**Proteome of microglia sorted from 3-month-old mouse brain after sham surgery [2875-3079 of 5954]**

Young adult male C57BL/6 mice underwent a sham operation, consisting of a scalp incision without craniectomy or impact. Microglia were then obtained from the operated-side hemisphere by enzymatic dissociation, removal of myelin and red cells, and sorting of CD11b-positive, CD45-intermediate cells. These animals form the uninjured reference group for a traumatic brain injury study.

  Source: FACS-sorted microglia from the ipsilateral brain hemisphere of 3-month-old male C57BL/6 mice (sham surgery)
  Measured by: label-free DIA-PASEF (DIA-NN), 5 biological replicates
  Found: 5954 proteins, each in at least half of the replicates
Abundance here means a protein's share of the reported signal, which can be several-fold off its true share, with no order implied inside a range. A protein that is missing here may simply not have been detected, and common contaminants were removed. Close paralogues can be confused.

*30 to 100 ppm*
  9930111J21Rik2 (RIKEN cDNA 9930111J21 gene 2)
  Aaas (Aladin)
  Aak1 (AP2-associated protein kinase 1)
  Abr (Active breakpoint cluster region-related protein)
  Acot7 (Cytosolic acyl coenzyme A thioester hydrolase)
  Adap2 (Arf-GAP with dual PH domain-containing protein 2)
  Adk (Adenosine kinase)
  Afg2b (ATPase family gene 2 protein homolog B)
  Aldh16a1 (Aldehyde dehydrogenase family 16 member A1)
  Ap1m1 (AP-1 complex subunit mu-1)
  Apoa1 (Apolipoprotein A-I)
  Arhgap12 (Rho GTPase-activating protein 12)
  Arhgap4 (Rho GTPase activating protein 4)
  Arid3a (AT-rich interactive domain-containing protein 3A)
  Arid4a (AT-rich interactive domain-containing protein 4A)
  Asrgl1 (Isoaspartyl peptidase/L-asparaginase)
  Atp6v0a2 (V-type proton ATPase 116 kDa subunit a 2)
  Atxn2 (Ataxin-2)
  B4galt1 (Beta-1,4-galactosyltransferase 1)
  Bach1 (Transcription regulator protein BACH1)
  Bcat2 (Branched-chain-amino-acid aminotransferase, mitochondrial)
  Bcl9l (B-cell CLL/lymphoma 9-like protein)
  Bdh1 (D-beta-hydroxybutyrate dehydrogenase, mitochondrial)
  Bmi1 (Polycomb complex protein BMI-1)
  Bola2 (BolA-like protein 2)
  Btaf1 (B-TFIID TATA-box binding protein associated factor 1)
  Bud31 (Protein BUD31 homolog)
  Cbx8 (Chromobox protein homolog 8)
  Ccnk (Cyclin-K)
  Cdc26 (Anaphase-promoting complex subunit CDC26)
  Cdc40 (Pre-mRNA-processing factor 17)
  Cdk5 (Cyclin-dependent kinase 5)
  Cdkn1b (Cyclin-dependent kinase inhibitor 1B)
  Cebpg (CCAAT/enhancer-binding protein gamma)
  Cebpzos (Protein CEBPZOS)
  Cetn3 (Centrin-3)
  Cnot1 (CCR4-NOT transcription complex subunit 1)
  Cntn1 (Contactin-1)
  Colgalt1 (Procollagen galactosyltransferase 1)
  Cpox (Oxygen-dependent coproporphyrinogen-III oxidase, mitochondrial)
  Cpped1 (Serine/threonine-protein phosphatase CPPED1)
  Crnkl1 (Crooked neck-like protein 1)
  Crtc2 (CREB-regulated transcription coactivator 2)
  Cryab (Alpha-crystallin B chain)
  Cul3 (Cullin-3)
  Cul4b (Cullin-4B)
  Cyb5r1 (NADH-cytochrome b5 reductase 1)
  Cyb5r2 (NADH-cytochrome b5 reductase 2)
  Dctn4 (Dynactin subunit 4)
  Ddah1 (N(G),N(G)-dimethylarginine dimethylaminohydrolase 1)
  Ddx47 (Probable ATP-dependent RNA helicase DDX47)
  Dnajc1 (DnaJ homolog subfamily C member 1)
  Dnajc24 (DnaJ homolog subfamily C member 24)
  Dnajc5 (DnaJ homolog subfamily C member 5)
  Dock11 (Dedicator of cytokinesis protein 11)
  Drg1 (Developmentally-regulated GTP-binding protein 1)
  Dtymk (Thymidylate kinase)
  Dynlt1 (Dynein light chain Tctex-type 1)
  E2f4 (Transcription factor E2F4)
  Ecpas (Proteasome adapter and scaffold protein ECM29)
  Ero1a (ERO1-like protein alpha)
  Exoc2 (Exocyst complex component 2)
  Extl3 (Exostosin-like 3)
  Fahd1 (Oxaloacetate tautomerase FAHD1, mitochondrial)
  Fbxo22 (F-box only protein 22)
  Fdx2 (Ferredoxin-2, mitochondrial)
  Fhip2a (FHF complex subunit HOOK interacting protein 2A)
  Fkbp9 (Peptidyl-prolyl cis-trans isomerase FKBP9)
  Fmo5 (Flavin-containing monooxygenase 5)
  Gbp5 (Guanylate-binding protein 5)
  Gca (Grancalcin)
  Gfus (GDP-L-fucose synthase)
  Gm49416 (Predicted gene, 49416)
  Gmeb2 (Glucocorticoid modulatory element-binding protein 2)
  Gnpda2 (Glucosamine-6-phosphate deaminase 2)
  Golga3 (Golgin subfamily A member 3)
  Gpatch8 (G patch domain-containing protein 8)
  Gphn (Gephyrin)
  Grsf1 (G-rich sequence factor 1)
  Gyg1 (Glycogenin-1)
  Hccs (Holocytochrome c-type synthase)
  Hdac3 (Histone deacetylase 3)
  Hdhd5 (Haloacid dehalogenase-like hydrolase domain-containing 5)
  Hebp2 (Heme-binding protein 2)
  Huwe1 (E3 ubiquitin-protein ligase HUWE1)
  Hypk (Huntingtin-interacting protein K)
  Igtp (Immunity-related GTPase family M protein 3)
  Ing3 (Inhibitor of growth protein 3)
  Isoc2a (Isochorismatase domain-containing protein 2A)
  Itgb3 (Integrin beta-3)
  Jagn1 (Protein jagunal homolog 1)
  Jmjd1c (Probable JmjC domain-containing histone demethylation protein 2C)
  Jun (Transcription factor Jun)
  Kdm1a (Lysine-specific histone demethylase 1A)
  Kmt2a (Histone-lysine N-methyltransferase 2A)
  Larp4 (La-related protein 4)
  Larp4b (La-related protein 4B)
  Lars1 (Leucine--tRNA ligase, cytoplasmic)
  Lgals3bp (Galectin-3-binding protein)
  Lnpep (Leucyl-cystinyl aminopeptidase)
  Lrrc57 (Leucine-rich repeat-containing protein 57)
  Luc7l (Putative RNA-binding protein Luc7-like 1)
  Maf (Transcription factor Maf)
  Man1a1 (Mannosyl-oligosaccharide 1,2-alpha-mannosidase IA)
  Man2c1 (Alpha-mannosidase 2C1)
  Map2k2 (Dual specificity mitogen-activated protein kinase kinase 2)
  Mapk9 (Mitogen-activated protein kinase 9)
  Mapre2 (Microtubule-associated protein RP/EB family member 2)
  Marcksl1 (MARCKS-related protein)
  Mcm3ap (Germinal-center associated nuclear protein)
  Mecr (Enoyl-[acyl-carrier-protein] reductase, mitochondrial)
  Metap1 (Methionine aminopeptidase 1)
  Mfsd1 (Lysosomal dipeptide transporter MFSD1)
  Mideas (Mitotic deacetylase associated SANT domain protein)
  Mindy2 (Ubiquitin carboxyl-terminal hydrolase MINDY-2)
  Mknk1 (MAP kinase-interacting serine/threonine-protein kinase 1)
  Mob3a (MOB kinase activator 3A)
  Mrps28 (Small ribosomal subunit protein bS1m)
  Mtch1 (Mitochondrial carrier homolog 1)
  Myh11 (Myosin-11)
  Naa10 (N-alpha-acetyltransferase 10)
  Nab1 (NGFI-A-binding protein 1)
  Nde1 (Nuclear distribution protein nudE homolog 1)
  Ndrg3 (Protein NDRG3)
  Ndufaf2 (NADH dehydrogenase [ubiquinone] 1 alpha subcomplex assembly factor 2)
  Niban1 (Protein Niban 1)
  Nrbp1 (Nuclear receptor-binding protein)
  Nudt2 (Bis(5'-nucleosyl)-tetraphosphatase [asymmetrical])
  Oga (Protein O-GlcNAcase)
  Pacsin1 (Protein kinase C and casein kinase substrate in neurons protein 1)
  Pak1 (Serine/threonine-protein kinase PAK 1)
  Pcif1 (mRNA (2'-O-methyladenosine-N(6)-)-methyltransferase)
  Pcyox1l (Prenylcysteine oxidase 1-like)
  Pdcl (Phosducin-like protein)
  Pgm3 (Phosphoacetylglucosamine mutase)
  Phc3 (Polyhomeotic-like protein 3)
  Pigk (GPI-anchor transamidase)
  Pip4k2c (Phosphatidylinositol 5-phosphate 4-kinase type-2 gamma)
  Plcd1 (1-phosphatidylinositol 4,5-bisphosphate phosphodiesterase delta-1)
  Polr3f (DNA-directed RNA polymerase III subunit RPC6)
  Pou2f1 (POU domain, class 2, transcription factor 1)
  Ppl (Periplakin)
  Ppp2r5e (Serine/threonine-protein phosphatase 2A 56 kDa regulatory subunit epsilon isoform)
  Prex1 (Phosphatidylinositol 3,4,5-trisphosphate-dependent Rac exchanger 1 protein)
  Prxl2b (Prostamide/prostaglandin F synthase)
  Ptgr3 (Prostaglandin reductase-3)
  Rab24 (Ras-related protein Rab-24)
  Rabep1 (Rab GTPase-binding effector protein 1)
  Rad9a (Cell cycle checkpoint control protein RAD9A)
  Rgs3 (Regulator of G-protein signaling 3)
  Rhoc (Rho-related GTP-binding protein RhoC)
  Rmdn3 (Regulator of microtubule dynamics protein 3)
  Rufy3 (Protein RUFY3)
  S100a9 (Protein S100-A9)
  Saal1 (Protein SAAL1)
  Sbno1 (Protein strawberry notch homolog 1)
  Sec23a (Protein transport protein Sec23A)
  Sec63 (Translocation protein SEC63 homolog)
  Setd1b (Histone-lysine N-methyltransferase SETD1B)
  Sigmar1 (Sigma non-opioid intracellular receptor 1)
  Sipa1l2 (Signal-induced proliferation-associated 1-like protein 2)
  Slain2 (SLAIN motif-containing protein 2)
  Smarca4 (SWI/SNF-related matrix-associated actin-dependent regulator of chromatin subfamily A member 4)
  Smarcd1 (SWI/SNF-related matrix-associated actin-dependent regulator of chromatin subfamily D member 1)
  Smpdl3a (Cyclic GMP-AMP phosphodiesterase SMPDL3A)
  Snx4 (Sorting nexin-4)
  Spg7 (Mitochondrial inner membrane m-AAA protease component paraplegin)
  Ss18 (Protein SSXT)
  Ssu72 (RNA polymerase II subunit A C-terminal domain phosphatase SSU72)
  Stat6 (Signal transducer and transcription activator 6)
  Stk26 (Serine/threonine-protein kinase 26)
  Stk38 (Serine/threonine-protein kinase 38)
  Stx16 (Syntaxin-16)
  Stxbp3 (Syntaxin-binding protein 3)
  Tal1 (T-cell acute lymphocytic leukemia protein 1 homolog)
  Tars1 (Threonine--tRNA ligase 1, cytoplasmic)
  Tcf12 (Transcription factor 12)
  Tdrkh (Tudor and KH domain-containing protein)
  Tfdp1 (Transcription factor Dp-1)
  Tmem106b (Transmembrane protein 106B)
  Tns1 (Tensin-1)
  Tor1a (Torsin-1A)
  Tox4 (TOX high mobility group box family member 4)
  Trappc2l (Trafficking protein particle complex subunit 2-like protein)
  Trappc4 (Trafficking protein particle complex subunit 4)
  Tsfm (Elongation factor Ts, mitochondrial)
  Tssc4 (U5 small nuclear ribonucleoprotein TSSC4)
  Txlna (Alpha-taxilin)
  Ubac2 (Ubiquitin-associated domain-containing protein 2)
  Ube2d1 (Ubiquitin-conjugating enzyme E2 D1)
  Ube2z (Ubiquitin-conjugating enzyme E2 Z)
  Ubl7 (Ubiquitin-like protein 7)
  Ubp1 (Upstream-binding protein 1)
  Ubxn4 (UBX domain-containing protein 4)
  Unk (RING finger protein unkempt homolog)
  Uqcc2 (Ubiquinol-cytochrome c reductase complex assembly factor 2)
  Vps26b (Vacuolar protein sorting-associated protein 26B)
  Vps45 (Vacuolar protein sorting-associated protein 45)
  Wdfy1 (WD repeat and FYVE domain-containing protein 1)
  Wdr18 (WD repeat-containing protein 18)
  Yeats4 (YEATS domain-containing protein 4)
  Ypel5 (Protein yippee-like 5)
  Zfpl1 (Zinc finger protein-like 1)
  Zfx (Zinc finger X-chromosomal protein)
  Zhx1 (Zinc fingers and homeoboxes protein 1)